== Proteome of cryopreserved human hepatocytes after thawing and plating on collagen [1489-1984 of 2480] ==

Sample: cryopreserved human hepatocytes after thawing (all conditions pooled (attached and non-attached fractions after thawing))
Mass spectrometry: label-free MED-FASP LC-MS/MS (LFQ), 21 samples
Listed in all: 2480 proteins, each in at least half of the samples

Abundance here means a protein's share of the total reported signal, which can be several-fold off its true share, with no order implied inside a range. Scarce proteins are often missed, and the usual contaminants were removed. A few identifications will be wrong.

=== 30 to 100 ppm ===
Symbol	Name
ACAD8	Isobutyryl-CoA dehydrogenase, mitochondrial
ACY3	N-acyl-aromatic-L-amino acid amidohydrolase (carboxylate-forming)
ADAR	Double-stranded RNA-specific adenosine deaminase
AIMP2	Aminoacyl tRNA synthase complex-interacting multifunctional protein 2
AP1G1	AP-1 complex subunit gamma-1
ARF5	ADP-ribosylation factor 5
AUH	Methylglutaconyl-CoA hydratase, mitochondrial
CARS2	Probable cysteine--tRNA ligase, mitochondrial
CCAR2	Cell cycle and apoptosis regulator protein 2
CCS	Copper chaperone for superoxide dismutase
CDC37	Hsp90 co-chaperone Cdc37
CDIPT	CDP-diacylglycerol--inositol 3-phosphatidyltransferase
CDK5RAP3	CDK5 regulatory subunit-associated protein 3
CHCHD2/CHCHD2P9	Coiled-coil-helix-coiled-coil-helix domain-containing protein 2
CLTB	Clathrin light chain B
CTSA	Lysosomal protective protein
DCAF11	DDB1- and CUL4-associated factor 11
DDI2	Protein DDI1 homolog 2
DDX3X	ATP-dependent RNA helicase DDX3X
DERA	Deoxyribose-phosphate aldolase
DERL1	Derlin-1
DNAJA1	DnaJ homolog subfamily A member 1
DSTN	Destrin
EARS2	Nondiscriminating glutamyl-tRNA synthetase EARS2, mitochondrial
ELOC	Elongin-C
EMC1	ER membrane protein complex subunit 1
F12	Coagulation factor XII
FARSB	Phenylalanine--tRNA ligase beta subunit
FDFT1	Squalene synthase
FIP1L1	Pre-mRNA 3'-end-processing factor FIP1
FKBP11	Peptidyl-prolyl cis-trans isomerase FKBP11
G3BP1	Ras GTPase-activating protein-binding protein 1
GSTM3	Glutathione S-transferase Mu 3
GTF2I	General transcription factor II-I
HTRA2	Serine protease HTRA2, mitochondrial
ILK	Scaffold protein ILK
KGD4	Alpha-ketoglutarate dehydrogenase component 4
KYAT3	Kynurenine--oxoglutarate transaminase 3
LARS1	Leucine--tRNA ligase, cytoplasmic
MACF1	Microtubule-actin cross-linking factor 1, isoforms 1/2/3/4/5
MAIP1	m-AAA protease-interacting protein 1, mitochondrial
MGMT	Methylated-DNA--protein-cysteine methyltransferase
MICOS10	MICOS complex subunit MIC10
MPI	Mannose-6-phosphate isomerase
MT-ND4	NADH-ubiquinone oxidoreductase chain 4
MTARC1	Mitochondrial amidoxime-reducing component 1
NARS1	Asparagine--tRNA ligase, cytoplasmic
NDUFB11	NADH dehydrogenase [ubiquinone] 1 beta subcomplex subunit 11, mitochondrial
NME3	Nucleoside diphosphate kinase 3
NUDC	Nuclear migration protein nudC
PARP9	Protein mono-ADP-ribosyltransferase PARP9
PEX14	Peroxisomal membrane protein PEX14
PLIN1	Perilipin-1
PLIN3	Perilipin-3
PPM1A	Protein phosphatase 1A
PRPSAP1	Phosphoribosyl pyrophosphate synthase-associated protein 1
PTGES2	Prostaglandin E synthase 2
RBM39	RNA-binding protein 39
RHOT2	Mitochondrial Rho GTPase 2
SARS2	Serine--tRNA ligase, mitochondrial
SDR39U1	Epimerase family protein SDR39U1
SEC14L4	SEC14-like protein 4
SF3A3	Splicing factor 3A subunit 3
SKP1	S-phase kinase-associated protein 1
SLC25A42	Mitochondrial coenzyme A transporter SLC25A42
SLC27A3	Long-chain fatty acid transport protein 3
SNRPA	U1 small nuclear ribonucleoprotein A
SNRPD1	Small nuclear ribonucleoprotein Sm D1
SRP68	Signal recognition particle subunit SRP68
STAT1	Signal transducer and activator of transcription 1-alpha/beta
STAU1	Double-stranded RNA-binding protein Staufen homolog 1
TACO1	Translational activator of cytochrome c oxidase 1
TARDBP	TAR DNA-binding protein 43
TM7SF2	Delta(14)-sterol reductase TM7SF2
TM9SF2	Transmembrane 9 superfamily member 2
TMEM120A	Transmembrane protein 120A
TPR	Nucleoprotein TPR
TPT1	Translationally-controlled tumor protein
UCHL3	Ubiquitin carboxyl-terminal hydrolase isozyme L3

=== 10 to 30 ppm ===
Gene	Protein
AARS2	Alanine--tRNA ligase, mitochondrial
ABCB10	ATP-binding cassette sub-family B member 10, mitochondrial
ABCB4	Phosphatidylcholine translocator ABCB4
ABCC3	ATP-binding cassette sub-family C member 3
ABHD6	Monoacylglycerol lipase ABHD6
ACAD10	Acyl-CoA dehydrogenase family member 10
ACBD3	Golgi resident protein GCP60
ACMSD	2-amino-3-carboxymuconate-6-semialdehyde decarboxylase
ACOT12	Acetyl-coenzyme A thioesterase
ACOT8	Acyl-coenzyme A thioesterase 8
ACSL4	Long-chain-fatty-acid--CoA ligase 4
ACTR1A	Alpha-centractin
ADRM1	Proteasomal ubiquitin receptor ADRM1
ADSL	Adenylosuccinate lyase
AFDN	Afadin
AGPAT2	1-acyl-sn-glycerol-3-phosphate acyltransferase beta
AHCYL1/AHCYL2	S-adenosylhomocysteine hydrolase-like protein 1
AIG1	Androgen-induced gene 1 protein
AKAP1	A-kinase anchor protein 1, mitochondrial
ALCAM	CD166 antigen
ALYREF	THO complex subunit 4
AMPD2	AMP deaminase 2
ANKFY1	Rabankyrin-5
ANP32B	Acidic leucine-rich nuclear phosphoprotein 32 family member B
ANXA11	Annexin A11
ANXA9	Annexin A9
APOC2	Apolipoprotein C-II
APOH	Beta-2-glycoprotein 1
APOO	MICOS complex subunit MIC26
ARHGEF10L	Rho guanine nucleotide exchange factor 10-like protein
ARL1	ADP-ribosylation factor-like protein 1
ARMC1	Armadillo repeat-containing protein 1
ARMC10	Armadillo repeat-containing protein 10
ARPC1A	Actin-related protein 2/3 complex subunit 1A
ARPC1B	Actin-related protein 2/3 complex subunit 1B
ARPC3	Actin-related protein 2/3 complex subunit 3
ARPC5L	Actin-related protein 2/3 complex subunit 5-like protein
ARSA	Arylsulfatase A
AS3MT	Arsenite methyltransferase
ASPG	60 kDa lysophospholipase
ATAD1	Outer mitochondrial transmembrane helix translocase
ATP11C	Phospholipid-transporting ATPase IG
ATP6V1G1	V-type proton ATPase subunit G 1
ATPAF2	ATP synthase mitochondrial F1 complex assembly factor 2
AUP1	Lipid droplet-regulating VLDL assembly factor AUP1
BAG6	Large proline-rich protein BAG6
BID	BH3-interacting domain death agonist
BOK	Bcl-2-related ovarian killer protein
BROX	BRO1 domain-containing protein BROX
BUB3	Mitotic checkpoint protein BUB3
C5	Complement C5
CA14	Carbonic anhydrase 14
CAPN2	Calpain-2 catalytic subunit
CAPN5	Calpain-5
CAPRIN1	Caprin-1
CASK	Peripheral plasma membrane protein CASK
CCDC90B	Coiled-coil domain-containing protein 90B, mitochondrial
CDC42	Cell division control protein 42 homolog
CDH1	Cadherin-1
CENPV	Centromere protein V
CES3	Carboxylesterase 3
CFH	Complement factor H
CHCHD4	Mitochondrial intermembrane space import and assembly protein 40
CHID1	Chitinase domain-containing protein 1
CHMP6	Charged multivesicular body protein 6
CLINT1	Clathrin interactor 1
CLPB	Mitochondrial disaggregase
CLTA	Clathrin light chain A
CNN3	Calponin-3
COL18A1	Collagen alpha-1(XVIII) chain
COL1A2	Collagen alpha-2(I) chain
COL6A1	Collagen alpha-1(VI) chain
COPS4	COP9 signalosome complex subunit 4
COPZ1	Coatomer subunit zeta-1
COQ7	NADPH-dependent 3-demethoxyubiquinone 3-hydroxylase, mitochondrial
COX7A2L	Cytochrome c oxidase subunit 7A2-like, mitochondrial
CPQ	Carboxypeptidase Q
CPSF6	Cleavage and polyadenylation specificity factor subunit 6
CRK	Adapter molecule crk
CROT	Peroxisomal carnitine O-octanoyltransferase
CRYM	Ketimine reductase mu-crystallin
CSDE1	Cold shock domain-containing protein E1
CSRP1	Cysteine and glycine-rich protein 1
CSTF2	Cleavage stimulation factor subunit 2
CYFIP1/CYFIP2	Cytoplasmic FMR1-interacting protein 1
CYP2J2	Cytochrome P450 2J2
CYP4F12	Cytochrome P450 4F12
CYP4V2	Cytochrome P450 4V2
DAP3	Small ribosomal subunit protein mS29
DBNL	Drebrin-like protein
DCAKD	Dephospho-CoA kinase domain-containing protein
DCTN2	Dynactin subunit 2
DDAH2	Putative hydrolase DDAH2
DDX19B/DDX19A	ATP-dependent RNA helicase DDX19B
DDX46	Probable ATP-dependent RNA helicase DDX46
DGLUCY	D-glutamate cyclase, mitochondrial
DHX15	ATP-dependent RNA helicase DHX15
DKC1	H/ACA ribonucleoprotein complex subunit DKC1
DNAJB1	DnaJ homolog subfamily B member 1
DNAJC3	DnaJ homolog subfamily C member 3
DNASE2	Deoxyribonuclease-2-alpha
DPM3	Dolichol-phosphate mannosyltransferase subunit 3
DUSP3	Dual specificity protein phosphatase 3
DYSF	Dysferlin
EDF1	Endothelial differentiation-related factor 1
EEFSEC	Selenocysteine-specific elongation factor
EHD4	EH domain-containing protein 4
EIF1/EIF1B	Eukaryotic translation initiation factor 1
EIF1AY/EIF1AX	Eukaryotic translation initiation factor 1A, Y-chromosomal
EIF2B5	Translation initiation factor eIF2B subunit epsilon
EIF2S2	Eukaryotic translation initiation factor 2 subunit 2
EIF3H	Eukaryotic translation initiation factor 3 subunit H
EIF3I	Eukaryotic translation initiation factor 3 subunit I
EIF3J	Eukaryotic translation initiation factor 3 subunit J
EIF3K	Eukaryotic translation initiation factor 3 subunit K
EIF3M	Eukaryotic translation initiation factor 3 subunit M
EIF5	Eukaryotic translation initiation factor 5
EIF5B	Eukaryotic translation initiation factor 5B
ELMOD2	ELMO domain-containing protein 2
ELOB	Elongin-B
EMD	Emerin
EML2	Echinoderm microtubule-associated protein-like 2
ENPP1	Ectonucleotide pyrophosphatase/phosphodiesterase family member 1
EPB41	Protein 4.1
ESYT2	Extended synaptotagmin-2
ETFRF1	Electron transfer flavoprotein regulatory factor 1
F11R	Junctional adhesion molecule A
FAAH	Fatty-acid amide hydrolase 1
FAM136A	Protein FAM136A
FAM8A1	Protein FAM8A1
FARP1	FERM, ARHGEF and pleckstrin domain-containing protein 1
FARSA	Phenylalanine--tRNA ligase alpha subunit
FCGRT	IgG receptor FcRn large subunit p51
FKBP8	Peptidyl-prolyl cis-trans isomerase FKBP8
FLII	Protein flightless-1 homolog
FNDC3A	Fibronectin type-III domain-containing protein 3A
FUNDC2	FUN14 domain-containing protein 2
GALNT2	Polypeptide N-acetylgalactosaminyltransferase 2
GARS1	Glycine--tRNA ligase
GBA3	Cytosolic beta-glucosidase
GCK	Hexokinase-4
GGACT	Gamma-glutamylaminecyclotransferase
GGCT	Gamma-glutamylcyclotransferase
GGT1/GGT3P/GGT2P	Glutathione hydrolase 1 proenzyme
GHDC	GH3 domain-containing protein
GJB1	Gap junction beta-1 protein
GLUD2	Glutamate dehydrogenase 2, mitochondrial
GMPR2	GMP reductase 2
GNAI3	Guanine nucleotide-binding protein G(i) subunit alpha-3
GNAQ	Guanine nucleotide-binding protein G(q) subunit alpha
GNG5	Guanine nucleotide-binding protein G(I)/G(S)/G(O) subunit gamma-5
GOSR2	Golgi SNAP receptor complex member 2
GPR89A/GPR89B	Golgi pH regulator A
GPT2	Alanine aminotransferase 2
GPX2	Glutathione peroxidase 2
GRAMD4	GRAM domain-containing protein 4
GYG1	Glycogenin-1
H1-5	Histone H1.5
HARS1	Histidine--tRNA ligase, cytoplasmic
HCFC1	Host cell factor 1
HDDC3	Guanosine-3',5'-bis(diphosphate) 3'-pyrophosphohydrolase MESH1
HEXA	Beta-hexosaminidase subunit alpha
HLA-A	HLA class I histocompatibility antigen, A alpha chain
HMGB3	High mobility group protein B3
HMOX2	Heme oxygenase 2
HNRNPA0	Heterogeneous nuclear ribonucleoprotein A0
HNRNPDL	Heterogeneous nuclear ribonucleoprotein D-like
HNRNPH2	Heterogeneous nuclear ribonucleoprotein H2
HNRNPH3	Heterogeneous nuclear ribonucleoprotein H3
HNRNPUL1	Heterogeneous nuclear ribonucleoprotein U-like protein 1
HPRT1	Hypoxanthine-guanine phosphoribosyltransferase
HPX	Hemopexin
HUWE1	E3 ubiquitin-protein ligase HUWE1
ICAM1	Intercellular adhesion molecule 1
IDE	Insulin-degrading enzyme
IDH3B	Isocitrate dehydrogenase [NAD] subunit beta, mitochondrial
IGHA1/IGHA2	Immunoglobulin heavy constant alpha 1
IGHG1	Immunoglobulin heavy constant gamma 1
IGSF8	Immunoglobulin superfamily member 8
IPO5	Importin-5
ISG15	Ubiquitin-like protein ISG15
ITIH2	Inter-alpha-trypsin inhibitor heavy chain H2
IYD	Iodotyrosine deiodinase 1
KDSR	3-ketodihydrosphingosine reductase
KIAA1217	Sickle tail protein homolog
KLC4	Kinesin light chain 4
KNG1	Kininogen-1
KPNA3	Importin subunit alpha-4
KRAS	GTPase KRas
LAD1	Ladinin-1
LANCL2	LanC-like protein 2
LMNB2	Lamin-B2
LPA	Apolipoprotein(a)
LPGAT1	Acyl-CoA:lysophosphatidylglycerol acyltransferase 1
LPP	Lipoma-preferred partner
LRBA	Lipopolysaccharide-responsive and beige-like anchor protein
LSM2	U6 snRNA-associated Sm-like protein LSm2
LSR	Lipolysis-stimulated lipoprotein receptor
MAGOHB/MAGOH	Protein mago nashi homolog 2
MARCHF5	E3 ubiquitin-protein ligase MARCHF5
MCTS1	Malignant T-cell-amplified sequence 1
MGAT1	Alpha-1,3-mannosyl-glycoprotein 2-beta-N-acetylglucosaminyltransferase
MPDZ	Multiple PDZ domain protein
MRPL1	Large ribosomal subunit protein uL1m
MRPL11	Large ribosomal subunit protein uL11m
MRPL19	Large ribosomal subunit protein bL19m
MRPL39	Large ribosomal subunit protein mL39
MRPL4	Large ribosomal subunit protein uL4m
MRPL49	Large ribosomal subunit protein mL49
MRPS2	Small ribosomal subunit protein uS2m
MRPS22	Small ribosomal subunit protein mS22
MRPS26	Small ribosomal subunit protein mS26
MRPS7	Small ribosomal subunit protein uS7m
MRPS9	Small ribosomal subunit protein uS9m
MSRB2	Methionine-R-sulfoxide reductase B2, mitochondrial
MT-CYB	Cytochrome b
MTAP	S-methyl-5'-thioadenosine phosphorylase
MTX1	Metaxin-1
MTX2	Metaxin-2
MYG1	MYG1 exonuclease
MYO1D	Unconventional myosin-Id
MYO6	Unconventional myosin-VI
NAAA	N-acylethanolamine-hydrolyzing acid amidase
NAGA	Alpha-N-acetylgalactosaminidase
NAGK	N-acetyl-D-glucosamine kinase
NARS2	Asparaginyl-tRNA synthetase
NBAS	NBAS subunit of NRZ tethering complex
NCSTN	Nicastrin
NDUFB5	NADH dehydrogenase [ubiquinone] 1 beta subcomplex subunit 5, mitochondrial
NDUFB7	NADH dehydrogenase [ubiquinone] 1 beta subcomplex subunit 7
NDUFS6	NADH dehydrogenase [ubiquinone] iron-sulfur protein 6, mitochondrial
NECTIN2	Nectin-2
NENF	Neudesin
NFIA	Nuclear factor 1 A-type
NFS1	Cysteine desulfurase
NIF3L1	NIF3-like protein 1
NLRX1	NLR family member X1
NPLOC4	Nuclear protein localization protein 4 homolog
NT5DC1	5'-nucleotidase domain-containing protein 1
NTPCR	Cancer-related nucleoside-triphosphatase
NUCB2	Nucleobindin-2
NUCKS1	Nuclear ubiquitous casein and cyclin-dependent kinase substrate 1
NUDT16	U8 snoRNA-decapping enzyme
NUDT6	Nucleoside diphosphate-linked moiety X motif 6
NUMA1	Nuclear mitotic apparatus protein 1
NUP93	Nuclear pore complex protein Nup93
ORM2	Alpha-1-acid glycoprotein 2
OS9	Protein OS-9
OSBP	Oxysterol-binding protein 1
OSGEP	tRNA N6-adenosine threonylcarbamoyltransferase
OTUB1	Ubiquitin thioesterase OTUB1
P4HA1	Prolyl 4-hydroxylase subunit alpha-1
PABPN1/BCL2L2	Polyadenylate-binding protein 2
PACSIN2	Protein kinase C and casein kinase substrate in neurons protein 2
PACSIN3	Protein kinase C and casein kinase substrate in neurons protein 3
PAFAH1B1	Platelet-activating factor acetylhydrolase IB subunit beta
PAFAH2	Platelet-activating factor acetylhydrolase 2, cytoplasmic
PALM2AKAP2	PALM2-AKAP2 fusion protein
PARVA	Alpha-parvin
PAXX	Protein PAXX
PBXIP1	Pre-B-cell leukemia transcription factor-interacting protein 1
PCTP	Phosphatidylcholine transfer protein
PCYT1A	Choline-phosphate cytidylyltransferase A
PDCD5	Programmed cell death protein 5
PEX11A	Peroxisomal membrane protein 11A
PEX19/DCAF8	Peroxisomal biogenesis factor 19
PFAS	Phosphoribosylformylglycinamidine synthase
PHYKPL	5-phosphohydroxy-L-lysine phospho-lyase
PIK3AP1	Phosphoinositide 3-kinase adapter protein 1
PITPNB	Phosphatidylinositol transfer protein beta isoform
PLA2G12B	Group XIIB secretory phospholipase A2-like protein
PLEKHA6	Pleckstrin homology domain-containing family A member 6
PLG	Plasminogen
PLGRKT	Plasminogen receptor (KT)
PLXNB2	Plexin-B2
PMM2	Phosphomannomutase 2
PNKD	Probable thioesterase PNKD
PNPLA6	Patatin-like phospholipase domain-containing protein 6
PPP2CB/PPP2CA	Serine/threonine-protein phosphatase 2A catalytic subunit beta isoform
PPT1	Palmitoyl-protein thioesterase 1
PREB	Guanine nucleotide-exchange factor SEC12
PREP	Prolyl endopeptidase
PRKAB2	5'-AMP-activated protein kinase subunit beta-2
PRKCA	Protein kinase C alpha type
PRMT1	Protein arginine N-methyltransferase 1
PRPS2	Ribose-phosphate pyrophosphokinase 2
PRRC1	Protein PRRC1
PSMB9	Proteasome subunit beta type-9
PSMD4/PIPSL	26S proteasome non-ATPase regulatory subunit 4
PSMF1	Proteasome inhibitor PI31 subunit
PTGFRN	Prostaglandin F2 receptor negative regulator
PTGR2	Prostaglandin reductase 2
PTPA	Serine/threonine-protein phosphatase 2A activator
PUF60	Poly(U)-binding-splicing factor PUF60
PYCR3	Pyrroline-5-carboxylate reductase 3
QKI	KH domain-containing RNA-binding protein QKI
QNG1	Queuosine 5'-phosphate N-glycosylase/hydrolase
RAB10	Ras-related protein Rab-10
RAB21	Ras-related protein Rab-21
RAB4A	Ras-related protein Rab-4A
RAB5A	Ras-related protein Rab-5A
RABGGTA	Geranylgeranyl transferase type-2 subunit alpha
RALA	Ras-related protein Ral-A
RALY	RNA-binding protein Raly
RANBP1	Ran-specific GTPase-activating protein
RAP2C/RAP2A/RAP2B	Ras-related protein Rap-2c
RBBP9	Serine hydrolase RBBP9
RCC1	Regulator of chromosome condensation
RDH10	Retinol dehydrogenase 10
RDH5	Retinol dehydrogenase 5
RETREG3	Reticulophagy regulator 3
RMND1	Required for meiotic nuclear division protein 1 homolog
RNF170	E3 ubiquitin-protein ligase RNF170
ROMO1	Reactive oxygen species modulator 1
RPS15	Small ribosomal subunit protein uS19
RSL1D1	Ribosomal L1 domain-containing protein 1
RSU1	Ras suppressor protein 1
RTRAF	RNA transcription, translation and transport factor protein
RUSF1	RUS family member 1
SAFB	Scaffold attachment factor B1
SAT2	Thialysine N-epsilon-acetyltransferase
SCO1	Protein SCO1 homolog, mitochondrial
SCO2	Protein SCO2 homolog, mitochondrial
SDF2L1	Stromal cell-derived factor 2-like protein 1
SEC11C	Signal peptidase complex catalytic subunit SEC11C
SEC16A	Protein transport protein Sec16A
SEC24B	Protein transport protein Sec24B
SELENOF	Selenoprotein F
SEPTIN7	Septin-7
SEPTIN9	Septin-9
SERPIND1	Heparin cofactor 2
SERPINH1	Serpin H1
SHTN1	Shootin-1
SLC16A1	Monocarboxylate transporter 1
SLC16A2	Monocarboxylate transporter 8
SLC25A6	ADP/ATP translocase 3
SLC26A1	Sulfate anion transporter 1
SLC30A7	Zinc transporter 7
SLC38A4	Sodium-coupled neutral amino acid transporter 4
SLC39A11	Zinc transporter ZIP11
SLC67A1	Solute carrier family 67 member A1
SMC1A	Structural maintenance of chromosomes protein 1A
SNRPE	Small nuclear ribonucleoprotein E
SNX1	Sorting nexin-1
SNX5	Sorting nexin-5
SORBS1	Sorbin and SH3 domain-containing protein 1
SORBS3	Vinexin
SPATA20	Spermatogenesis-associated protein 20
SQLE	Squalene monooxygenase
SRI	Sorcin
SRP14	Signal recognition particle 14 kDa protein
SRP9	Signal recognition particle 9 kDa protein
SRRT	Serrate RNA effector molecule homolog
SRSF10/SRSF12	Serine/arginine-rich splicing factor 10
SSRP1	FACT complex subunit SSRP1
STRAP	Serine-threonine kinase receptor-associated protein
SUGCT	Succinyl-CoA:glutarate CoA-transferase
SUGT1	Protein SGT1 homolog
SULT1A2	Sulfotransferase 1A2
SUN2	SUN domain-containing protein 2
SUPT16H	FACT complex subunit SPT16
SURF1	Surfeit locus protein 1
SYNGR2	Synaptogyrin-2
TAF15	TATA-binding protein-associated factor 2N
TAPBPL	Tapasin-related protein
TAPT1	Transmembrane anterior posterior transformation protein 1 homolog
TAT	Tyrosine aminotransferase
TBC1D17	TBC1 domain family member 17
TBC1D24	TBC1 domain family member 24
TFRC	Transferrin receptor protein 1
THOP1	Thimet oligopeptidase
THRAP3	Thyroid hormone receptor-associated protein 3
THUMPD1	THUMP domain-containing protein 1
TIMM50	Mitochondrial import inner membrane translocase subunit TIM50
TIMM9	Mitochondrial import inner membrane translocase subunit Tim9
TLCD4	TLC domain-containing protein 4
TM9SF3	Transmembrane 9 superfamily member 3
TMED1	Transmembrane emp24 domain-containing protein 1
TMEM135	Transmembrane protein 135
TMEM214	Transmembrane protein 214
TMEM43	Transmembrane protein 43
TMEM70	Transmembrane protein 70, mitochondrial
TMEM82	Transmembrane protein 82
TMUB1	Transmembrane and ubiquitin-like domain-containing protein 1
TNKS1BP1	182 kDa tankyrase-1-binding protein
TNPO1	Transportin-1
TOLLIP	Toll-interacting protein
TOM1	Target of Myb1 membrane trafficking protein
TOMM22	Mitochondrial import receptor subunit TOM22 homolog
TOMM40	Mitochondrial import receptor subunit TOM40 homolog
TOMM5	Mitochondrial import receptor subunit TOM5 homolog
TPD52	Tumor protein D52
TPD52L2	Tumor protein D54
TRAM1	Translocating chain-associated membrane protein 1
TRIM22	E3 ubiquitin-protein ligase TRIM22
TRMT10C	tRNA methyltransferase 10 homolog C
TWF1	Twinfilin-1
TXNDC12	Thioredoxin domain-containing protein 12
TXNL1	Thioredoxin-like protein 1
U2AF1	Splicing factor U2AF 35 kDa subunit
UBA6	Ubiquitin-like modifier-activating enzyme 6
UBE2I	SUMO-conjugating enzyme UBC9
UBE2K	Ubiquitin-conjugating enzyme E2 K
UBE2L3	Ubiquitin-conjugating enzyme E2 L3
UBE2M	NEDD8-conjugating enzyme Ubc12
UBE4A	Ubiquitin conjugation factor E4 A
UBR4	E3 ubiquitin-protein ligase UBR4
UPF1	Regulator of nonsense transcripts 1
UTRN	Utrophin
VPS13A	Intermembrane lipid transfer protein VPS13A
VPS29	Vacuolar protein sorting-associated protein 29
VSNL1	Visinin-like protein 1
VTA1	Vacuolar protein sorting-associated protein VTA1 homolog
XPNPEP1	Xaa-Pro aminopeptidase 1
XPNPEP2	Xaa-Pro aminopeptidase 2
XPO1	Exportin-1
ZMPSTE24	CAAX prenyl protease 1 homolog